# ABCA3 – ATP binding cassette subfamily A member 3 in Bos taurus [E1BCR1]

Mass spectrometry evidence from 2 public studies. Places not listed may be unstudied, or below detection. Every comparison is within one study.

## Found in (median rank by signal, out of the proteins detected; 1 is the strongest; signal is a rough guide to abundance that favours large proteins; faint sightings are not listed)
sperm: rank 620 of 2500 (1 study)
MDBK cells (Bos taurus with Caprine alphaherpesvirus 1): rank 1900 of 3100 (1 study)
MDBK cells: rank 1900 of 3100 (1 study)